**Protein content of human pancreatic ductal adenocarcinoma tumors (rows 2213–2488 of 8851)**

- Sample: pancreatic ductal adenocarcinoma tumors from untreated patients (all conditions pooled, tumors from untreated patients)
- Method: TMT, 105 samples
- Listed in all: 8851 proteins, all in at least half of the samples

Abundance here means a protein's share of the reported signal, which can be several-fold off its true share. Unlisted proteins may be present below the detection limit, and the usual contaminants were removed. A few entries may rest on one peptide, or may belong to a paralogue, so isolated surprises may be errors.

Rank,Symbol,Protein id,Name,Abundance (ppm),Detected in
2213,TRIM21,P19474,E3 ubiquitin-protein ligase TRIM21,82,105/105
2214,AMPD3,Q01432,AMP deaminase 3,82,105/105
2215,SART1,O43290,U4/U6.U5 tri-snRNP-associated protein 1,82,105/105
2216,C2,P06681,Complement C2,82,105/105
2217,KYNU,Q16719,Kynureninase,82,105/105
2218,IFI35,P80217,Interferon-induced 35 kDa protein,82,105/105
2219,ZC3H18,Q86VM9,Zinc finger CCCH domain-containing protein 18,82,105/105
2220,LONP1,P36776,"Lon protease homolog, mitochondrial",82,105/105
2221,HDAC1,Q13547,Histone deacetylase 1,82,105/105
2222,PLVAP,Q9BX97,Plasmalemma vesicle-associated protein,81,105/105
2223,MCM5,P33992,DNA replication licensing factor MCM5,81,105/105
2224,ITGA3,P26006,Integrin alpha-3,81,105/105
2225,EIF2S3,P41091,Eukaryotic translation initiation factor 2 subunit 3,81,105/105
2226,COASY,Q13057,Bifunctional coenzyme A synthase,81,105/105
2227,PPP1CC,P36873,Serine/threonine-protein phosphatase PP1-gamma catalytic subunit,81,105/105
2228,UBXN7,O94888,UBX domain-containing protein 7,81,105/105
2229,PLIN2,Q99541,Perilipin-2,81,105/105
2230,CPA3,P15088,Mast cell carboxypeptidase A,81,105/105
2231,NDUFA6,P56556,NADH dehydrogenase [ubiquinone] 1 alpha subcomplex subunit 6,81,105/105
2232,RPIA,P49247,Ribose-5-phosphate isomerase,81,105/105
2233,ENSG00000187479,ENSG00000187479,,81,105/105
2234,RIGI,O95786,Antiviral innate immune response receptor RIG-I,81,105/105
2235,NEBL,O76041,Nebulette,81,105/105
2236,UAP1,Q16222,UDP-N-acetylhexosamine pyrophosphorylase,81,105/105
2237,HDDC3,Q8N4P3,"Guanosine-3',5'-bis(diphosphate) 3'-pyrophosphohydrolase MESH1",81,105/105
2238,SETD3,Q86TU7,Actin-histidine N-methyltransferase,81,105/105
2239,UBA7,P41226,Ubiquitin-like modifier-activating enzyme 7,81,105/105
2240,ITSN2,Q9NZM3,Intersectin-2,81,105/105
2241,CPPED1,Q9BRF8,Serine/threonine-protein phosphatase CPPED1,81,105/105
2242,OGA,O60502,Protein O-GlcNAcase,81,105/105
2243,FNBP1L,Q5T0N5,Formin-binding protein 1-like,80,105/105
2244,BABAM1,Q9NWV8,BRISC and BRCA1-A complex member 1,80,105/105
2245,GALK2,Q01415,N-acetylgalactosamine kinase,80,105/105
2246,AGR3,Q8TD06,Anterior gradient protein 3,80,105/105
2247,MTCH2,Q9Y6C9,Mitochondrial carrier homolog 2,80,105/105
2248,FAP,Q12884,Prolyl endopeptidase FAP,80,105/105
2249,DDX21,Q9NR30,Nucleolar RNA helicase 2,80,105/105
2250,PSMF1,Q92530,Proteasome inhibitor PI31 subunit,80,105/105
2251,HIBADH,P31937,"3-hydroxyisobutyrate dehydrogenase, mitochondrial",80,105/105
2252,ACAD9,Q9H845,"Complex I assembly factor ACAD9, mitochondrial",80,105/105
2253,CASP3,P42574,Caspase-3,80,105/105
2254,STRN,O43815,Striatin,80,105/105
2255,UCHL3,P15374,Ubiquitin carboxyl-terminal hydrolase isozyme L3,80,105/105
2256,RCN1,Q15293,Reticulocalbin-1,80,105/105
2257,SMARCE1,Q969G3,SWI/SNF-related matrix-associated actin-dependent regulator of chromatin subfamily E member 1,80,105/105
2258,PAIP1,Q9H074,Polyadenylate-binding protein-interacting protein 1,80,105/105
2259,SMAP2,Q8WU79,Stromal membrane-associated protein 2,79,105/105
2260,FEN1,P39748,Flap endonuclease 1,79,105/105
2261,MYBBP1A,Q9BQG0,Myb-binding protein 1A,79,105/105
2262,DNAJB6,O75190,DnaJ homolog subfamily B member 6,79,105/105
2263,SCYL1,Q96KG9,N-terminal kinase-like protein,79,105/105
2264,RETSAT,Q6NUM9,"All-trans-retinol 13,14-reductase",79,105/105
2265,TBCD,Q9BTW9,Tubulin-specific chaperone D,79,105/105
2266,ALG6,Q9Y672,"Dolichyl pyrophosphate Man9GlcNAc2 alpha-1,3-glucosyltransferase",79,101/105
2267,PGP,A6NDG6,Glycerol-3-phosphate phosphatase,79,105/105
2268,DNAJC6,O75061,Auxilin,79,79/105
2269,IGHV4-28,A0A0C4DH34,Immunoglobulin heavy variable 4-28,79,105/105
2270,EML3,Q32P44,Echinoderm microtubule-associated protein-like 3,79,105/105
2271,DYNLRB1,Q9NP97,Dynein light chain roadblock-type 1,79,105/105
2272,RPS15,P62841,Small ribosomal subunit protein uS19,79,105/105
2273,CPQ,Q9Y646,Carboxypeptidase Q,79,105/105
2274,SCG2,P13521,Secretogranin-2,79,105/105
2275,STARD10,Q9Y365,START domain-containing protein 10,79,105/105
2276,DOCK1,Q14185,Dedicator of cytokinesis protein 1,79,105/105
2277,RHOC,P08134,Rho-related GTP-binding protein RhoC,79,105/105
2278,MMUT,P22033,"Methylmalonyl-CoA mutase, mitochondrial",79,105/105
2279,ME2,P23368,"NAD-dependent malic enzyme, mitochondrial",79,105/105
2280,CRYBG2,Q8N1P7,Beta/gamma crystallin domain-containing protein 2,79,94/105
2281,NDUFAB1,O14561,"Acyl carrier protein, mitochondrial",79,105/105
2282,CLMN,Q96JQ2,Calmin,79,105/105
2283,NUDCD1,Q96RS6,NudC domain-containing protein 1,78,105/105
2284,BOD1L1,Q8NFC6,Biorientation of chromosomes in cell division protein 1-like 1,78,105/105
2285,ADO,Q96SZ5,2-aminoethanethiol dioxygenase,78,105/105
2286,HTRA1,Q92743,Serine protease HTRA1,78,105/105
2287,CEP170,Q5SW79,Centrosomal protein of 170 kDa,78,105/105
2288,GPD1,P21695,"Glycerol-3-phosphate dehydrogenase [NAD(+)], cytoplasmic",78,105/105
2289,PNPO,Q9NVS9,Pyridoxine-5'-phosphate oxidase,78,105/105
2290,THOC2,Q8NI27,THO complex subunit 2,78,105/105
2291,LMF2,Q9BU23,Lipase maturation factor 2,78,105/105
2292,HACD2,Q6Y1H2,Very-long-chain (3R)-3-hydroxyacyl-CoA dehydratase 2,78,105/105
2293,MCCC2,Q9HCC0,"Methylcrotonoyl-CoA carboxylase beta chain, mitochondrial",78,105/105
2294,ANPEP,P15144,Aminopeptidase N,78,105/105
2295,DGKA,P23743,Diacylglycerol kinase alpha,78,105/105
2296,IDH3B,O43837,"Isocitrate dehydrogenase [NAD] subunit beta, mitochondrial",78,105/105
2297,MTA1,Q13330,Metastasis-associated protein MTA1,78,105/105
2298,ABRACL,Q9P1F3,Costars family protein ABRACL,78,104/105
2299,NUP205,Q92621,Nuclear pore complex protein Nup205,78,105/105
2300,EXOC1,Q9NV70,Exocyst complex component 1,78,105/105
2301,TAOK3,Q9H2K8,Serine/threonine-protein kinase TAO3,78,105/105
2302,KRT20,P35900,"Keratin, type I cytoskeletal 20",78,105/105
2303,MTREX,P42285,Exosome RNA helicase MTR4,78,105/105
2304,DDX39A,O00148,ATP-dependent RNA helicase DDX39A,77,105/105
2305,NUDCD2,Q8WVJ2,NudC domain-containing protein 2,77,105/105
2306,CFHR2,P36980,Complement factor H-related protein 2,77,105/105
2307,SNW1,Q13573,SNW domain-containing protein 1,77,105/105
2308,ESYT2,A0FGR8,Extended synaptotagmin-2,77,105/105
2309,AMPD2,Q01433,AMP deaminase 2,77,105/105
2310,ACSL5,Q9ULC5,Long-chain-fatty-acid--CoA ligase 5,77,105/105
2311,MICU1,Q9BPX6,"Calcium uptake protein 1, mitochondrial",77,105/105
2312,BAIAP2L1,Q9UHR4,BAR/IMD domain-containing adapter protein 2-like 1,77,105/105
2313,ZC2HC1A,Q96GY0,Zinc finger C2HC domain-containing protein 1A,77,105/105
2314,PPIG,Q13427,Peptidyl-prolyl cis-trans isomerase G,77,105/105
2315,PLP2,Q04941,Proteolipid protein 2,77,96/105
2316,RANBP3,Q9H6Z4,Ran-binding protein 3,77,105/105
2317,DARS2,Q6PI48,"Aspartate--tRNA ligase, mitochondrial",77,105/105
2318,UQCR10,Q9UDW1,Cytochrome b-c1 complex subunit 9,77,105/105
2319,HLA-DPA1,P20036,"HLA class II histocompatibility antigen, DP alpha 1 chain",77,105/105
2320,SDCBP,O00560,Syntenin-1,77,105/105
2321,TMED9,Q9BVK6,Transmembrane emp24 domain-containing protein 9,77,105/105
2322,ATP13A1,Q9HD20,Endoplasmic reticulum transmembrane helix translocase,77,105/105
2323,LACTB2,Q53H82,Endoribonuclease LACTB2,77,105/105
2324,TIMP3,P35625,Metalloproteinase inhibitor 3,77,105/105
2325,ISOC1,Q96CN7,Isochorismatase domain-containing protein 1,77,105/105
2326,SRSF1,Q07955,Serine/arginine-rich splicing factor 1,77,105/105
2327,SLF1,Q9BQI6,SMC5-SMC6 complex localization factor protein 1,77,92/105
2328,DBT,P11182,"Lipoamide acyltransferase component of branched-chain alpha-keto acid dehydrogenase complex, mitochondrial",76,105/105
2329,DNAJC10,Q8IXB1,DnaJ homolog subfamily C member 10,76,105/105
2330,WASHC1,A8K0Z3,WASH complex subunit 1,76,105/105
2331,PPFIBP1,Q86W92,Liprin-beta-1,76,105/105
2332,ITSN1,Q15811,Intersectin-1,76,105/105
2333,PRKAA1,Q13131,5'-AMP-activated protein kinase catalytic subunit alpha-1,76,105/105
2334,TMEM43,Q9BTV4,Transmembrane protein 43,76,105/105
2335,ARHGEF2,Q92974,Rho guanine nucleotide exchange factor 2,76,105/105
2336,ANP32E,Q9BTT0,Acidic leucine-rich nuclear phosphoprotein 32 family member E,76,105/105
2337,SERPINA7,P05543,Thyroxine-binding globulin,76,105/105
2338,INPP1,P49441,Inositol polyphosphate 1-phosphatase,76,105/105
2339,CNOT1,A5YKK6,CCR4-NOT transcription complex subunit 1,76,105/105
2340,IGHV2-5,P01817,Immunoglobulin heavy variable 2-5,76,104/105
2341,COG1,Q8WTW3,Conserved oligomeric Golgi complex subunit 1,76,105/105
2342,OS9,Q13438,Protein OS-9,76,105/105
2343,PLEK,P08567,Pleckstrin,76,105/105
2344,UBQLN4,Q9NRR5,Ubiquilin-4,76,105/105
2345,SSH3,Q8TE77,Protein phosphatase Slingshot homolog 3,76,105/105
2346,HSPBP1,Q9NZL4,Hsp70-binding protein 1,76,105/105
2347,SAFB2,Q14151,Scaffold attachment factor B2,75,105/105
2348,TIMM9,Q9Y5J7,Mitochondrial import inner membrane translocase subunit Tim9,75,105/105
2349,ARHGAP45,Q92619,Rho GTPase-activating protein 45,75,105/105
2350,AHCYL2,Q96HN2,Adenosylhomocysteinase 3,75,105/105
2351,ARMT1,Q9H993,Damage-control phosphatase ARMT1,75,105/105
2352,ABR,Q12979,Active breakpoint cluster region-related protein,75,105/105
2353,SYAP1,Q96A49,Synapse-associated protein 1,75,105/105
2354,GOLIM4,O00461,Golgi integral membrane protein 4,75,105/105
2355,PHF6,Q8IWS0,PHD finger protein 6,75,105/105
2356,NDUFB10,O96000,NADH dehydrogenase [ubiquinone] 1 beta subcomplex subunit 10,75,105/105
2357,MRC1,P22897,Macrophage mannose receptor 1,75,105/105
2358,SCAF11,Q99590,Protein SCAF11,75,105/105
2359,ZNF185,O15231,Zinc finger protein 185,75,105/105
2360,DDRGK1,Q96HY6,DDRGK domain-containing protein 1,75,105/105
2361,ASMTL,O95671,Probable bifunctional dTTP/UTP pyrophosphatase/methyltransferase protein,75,105/105
2362,MDK,P21741,Midkine,75,105/105
2363,SCIN,Q9Y6U3,Scinderin,75,105/105
2364,RAB25,P57735,Ras-related protein Rab-25,75,105/105
2365,ENY2,Q9NPA8,Transcription and mRNA export factor ENY2,75,105/105
2366,ACSL3,O95573,Fatty acid CoA ligase Acsl3,75,105/105
2367,AKAP9,Q99996,A-kinase anchor protein 9,75,105/105
2368,ARHGEF1,Q92888,Rho guanine nucleotide exchange factor 1,75,105/105
2369,OGT,O15294,UDP-N-acetylglucosamine--peptide N-acetylglucosaminyltransferase 110 kDa subunit,74,105/105
2370,JCAD,Q9P266,Junctional cadherin 5-associated protein,74,105/105
2371,EPN1,Q9Y6I3,Epsin-1,74,105/105
2372,APOM,O95445,Apolipoprotein M,74,105/105
2373,MRTO4,Q9UKD2,mRNA turnover protein 4 homolog,74,105/105
2374,LBP,P18428,Lipopolysaccharide-binding protein,74,105/105
2375,FBP2,O00757,"Fructose-1,6-bisphosphatase isozyme 2",74,105/105
2376,TRIM47,Q96LD4,E3 ubiquitin-protein ligase TRIM47,74,105/105
2377,GGA1,Q9UJY5,ADP-ribosylation factor-binding protein GGA1,74,105/105
2378,COPS6,Q7L5N1,COP9 signalosome complex subunit 6,74,105/105
2379,SPART,Q8N0X7,Spartin,74,105/105
2380,GTF2F2,P13984,General transcription factor IIF subunit 2,74,105/105
2381,GIGYF2,Q6Y7W6,GRB10-interacting GYF protein 2,74,105/105
2382,HERC2,O95714,E3 ubiquitin-protein ligase HERC2,74,105/105
2383,NAE1,Q13564,NEDD8-activating enzyme E1 regulatory subunit,74,105/105
2384,FMR1,Q06787,Fragile X messenger ribonucleoprotein 1,74,105/105
2385,IGHV5-51,A0A0C4DH38,Immunoglobulin heavy variable 5-51,74,105/105
2386,IDI1,Q13907,Isopentenyl-diphosphate Delta-isomerase 1,74,105/105
2387,ENSG00000109113,ENSG00000109113,,74,105/105
2388,PIP4K2A,P48426,Phosphatidylinositol 5-phosphate 4-kinase type-2 alpha,74,105/105
2389,SLC4A1,P02730,Band 3 anion transport protein,74,105/105
2390,RBM12,Q9NTZ6,RNA-binding protein 12,74,105/105
2391,GOLGA4,Q13439,Golgin subfamily A member 4,74,105/105
2392,CDIPT,O14735,CDP-diacylglycerol--inositol 3-phosphatidyltransferase,73,105/105
2393,PRPF4,O43172,U4/U6 small nuclear ribonucleoprotein Prp4,73,105/105
2394,IGBP1,P78318,Immunoglobulin-binding protein 1,73,105/105
2395,CHORDC1,Q9UHD1,Cysteine and histidine-rich domain-containing protein 1,73,105/105
2396,MCU,Q8NE86,"Calcium uniporter protein, mitochondrial",73,105/105
2397,PAK1,Q13153,Serine/threonine-protein kinase PAK 1,73,105/105
2398,LSG1,Q9H089,Large subunit GTPase 1 homolog,73,105/105
2399,PDS5B,Q9NTI5,Sister chromatid cohesion protein PDS5 homolog B,73,105/105
2400,NBEA,Q8NFP9,Neurobeachin,73,105/105
2401,SNX27,Q96L92,Sorting nexin-27,73,105/105
2402,RAP1B,P61224,Ras-related protein Rap-1b,73,105/105
2403,TRAPPC6B,Q86SZ2,Trafficking protein particle complex subunit 6B,73,105/105
2404,PCBD1,P61457,Pterin-4-alpha-carbinolamine dehydratase,73,105/105
2405,SNCA,P37840,Alpha-synuclein,73,105/105
2406,USP39,Q53GS9,Ubiquitin carboxyl-terminal hydrolase 39,73,105/105
2407,CELF2,O95319,CUGBP Elav-like family member 2,73,105/105
2408,PECAM1,P16284,Platelet endothelial cell adhesion molecule,73,105/105
2409,UROD,P06132,Uroporphyrinogen decarboxylase,73,105/105
2410,BIN3,Q9NQY0,Bridging integrator 3,73,105/105
2411,PDE4DIP,Q5VU43,Myomegalin,73,105/105
2412,ZNF830,Q96NB3,Zinc finger protein 830,73,105/105
2413,HID1,Q8IV36,Protein HID1,73,105/105
2414,ENSG00000211685,ENSG00000211685,,73,105/105
2415,NT5C2,P49902,Cytosolic purine 5'-nucleotidase,73,105/105
2416,GCDH,Q92947,"Glutaryl-CoA dehydrogenase, mitochondrial",73,105/105
2417,STAT2,P52630,Signal transducer and activator of transcription 2,72,105/105
2418,CRTAP,O75718,Cartilage-associated protein,72,105/105
2419,CFHR5,Q9BXR6,Complement factor H-related protein 5,72,105/105
2420,VPS52,Q8N1B4,Vacuolar protein sorting-associated protein 52 homolog,72,105/105
2421,DLG1,Q12959,Disks large homolog 1,72,105/105
2422,GOLGA2,Q08379,Golgin subfamily A member 2,72,105/105
2423,SPTA1,P02549,"Spectrin alpha chain, erythrocytic 1",72,105/105
2424,TPMT,P51580,Thiopurine S-methyltransferase,72,105/105
2425,NFKB2,Q00653,Nuclear factor NF-kappa-B p100 subunit,72,105/105
2426,SULT1B1,O43704,Sulfotransferase 1B1,72,105/105
2427,STK24,Q9Y6E0,Serine/threonine-protein kinase 24,72,105/105
2428,PRNP,P04156,Major prion protein,72,105/105
2429,GPRC5A,Q8NFJ5,Retinoic acid-induced protein 3,72,105/105
2430,ADAM10,O14672,Disintegrin and metalloproteinase domain-containing protein 10,72,105/105
2431,GCLC,P48506,Glutamate--cysteine ligase catalytic subunit,72,105/105
2432,MRI1,Q9BV20,Methylthioribose-1-phosphate isomerase,72,105/105
2433,CBFB,Q13951,Core-binding factor subunit beta,72,105/105
2434,CERS2,Q96G23,Ceramide synthase 2,72,105/105
2435,PRKCD,Q05655,Protein kinase C delta type,72,105/105
2436,INPPL1,O15357,"Phosphatidylinositol 3,4,5-trisphosphate 5-phosphatase 2",72,105/105
2437,PPBP,P02775,Platelet basic protein,72,105/105
2438,CTBP2,P56545,C-terminal-binding protein 2,72,105/105
2439,AATF,Q9NY61,Protein AATF,71,97/105
2440,NDUFS7,O75251,"NADH dehydrogenase [ubiquinone] iron-sulfur protein 7, mitochondrial",71,105/105
2441,NDUFA12,Q9UI09,NADH dehydrogenase [ubiquinone] 1 alpha subcomplex subunit 12,71,105/105
2442,GLIPR2,Q9H4G4,Golgi-associated plant pathogenesis-related protein 1,71,105/105
2443,EMC1,Q8N766,ER membrane protein complex subunit 1,71,105/105
2444,EXOC3,O60645,Exocyst complex component 3,71,105/105
2445,ATRX,P46100,Transcriptional regulator ATRX,71,105/105
2446,NDUFB4,O95168,NADH dehydrogenase [ubiquinone] 1 beta subcomplex subunit 4,71,105/105
2447,BAG6,P46379,Large proline-rich protein BAG6,71,105/105
2448,SNX18,Q96RF0,Sorting nexin-18,71,105/105
2449,RABEP1,Q15276,Rab GTPase-binding effector protein 1,71,105/105
2450,HNRNPLL,Q8WVV9,Heterogeneous nuclear ribonucleoprotein L-like,71,105/105
2451,IFIT3,O14879,Interferon-induced protein with tetratricopeptide repeats 3,71,105/105
2452,BRIX1,Q8TDN6,Ribosome biogenesis protein BRX1 homolog,71,105/105
2453,ADH1C,P00326,Alcohol dehydrogenase 1C,71,105/105
2454,LACTB,P83111,"Serine beta-lactamase-like protein LACTB, mitochondrial",71,105/105
2455,IGKV3-20,P01619,Immunoglobulin kappa variable 3-20,71,105/105
2456,NELFB,Q8WX92,Negative elongation factor B,71,105/105
2457,WASHC5,Q12768,WASH complex subunit 5,71,105/105
2458,NDUFS2,O75306,"NADH dehydrogenase [ubiquinone] iron-sulfur protein 2, mitochondrial",71,105/105
2459,VPS28,Q9UK41,Vacuolar protein sorting-associated protein 28 homolog,71,105/105
2460,SGTA,O43765,Small glutamine-rich tetratricopeptide repeat-containing protein alpha,71,105/105
2461,MAPK14,Q16539,Mitogen-activated protein kinase 14,71,105/105
2462,IK,Q13123,Protein Red,71,105/105
2463,BPNT2,Q9NX62,"Golgi-resident adenosine 3',5'-bisphosphate 3'-phosphatase",71,105/105
2464,SPTB,P11277,"Spectrin beta chain, erythrocytic",71,105/105
2465,IMPA2,O14732,Inositol monophosphatase 2,71,105/105
2466,COG2,Q14746,Conserved oligomeric Golgi complex subunit 2,71,105/105
2467,BPGM,P07738,Bisphosphoglycerate mutase,71,105/105
2468,UBE2Z,Q9H832,Ubiquitin-conjugating enzyme E2 Z,71,105/105
2469,AP3S1,Q92572,AP-3 complex subunit sigma-1,70,105/105
2470,NME3,Q13232,Nucleoside diphosphate kinase 3,70,105/105
2471,GPKOW,Q92917,G-patch domain and KOW motifs-containing protein,70,105/105
2472,YTHDF3,Q7Z739,YTH domain-containing family protein 3,70,105/105
2473,MPI,P34949,Mannose-6-phosphate isomerase,70,105/105
2474,PALS2,Q9NZW5,Protein PALS2,70,105/105
2475,ENSG00000211594,ENSG00000211594,,70,105/105
2476,PMVK,Q15126,Phosphomevalonate kinase,70,105/105
2477,CSNK2A2,P19784,Casein kinase II subunit alpha',70,105/105
2478,RAC1,P63000,Ras-related C3 botulinum toxin substrate 1,70,105/105
2479,ZC3H13,Q5T200,Zinc finger CCCH domain-containing protein 13,70,105/105
2480,RBBP7,Q16576,Histone-binding protein RBBP7,70,105/105
2481,SACM1L,Q9NTJ5,Phosphatidylinositol-3-phosphatase SAC1,70,105/105
2482,TSNAX,Q99598,Translin-associated protein X,70,105/105
2483,MUC13,Q9H3R2,Mucin-13,70,105/105
2484,RCSD1,Q6JBY9,CapZ-interacting protein,70,105/105
2485,RAB3GAP2,Q9H2M9,Rab3 GTPase-activating protein non-catalytic subunit,70,105/105
2486,CLDN18,P56856,Claudin-18,70,105/105
2487,PMPCB,O75439,Mitochondrial-processing peptidase subunit beta,70,105/105
2488,MCCC1,Q96RQ3,"Methylcrotonoyl-CoA carboxylase subunit alpha, mitochondrial",70,105/105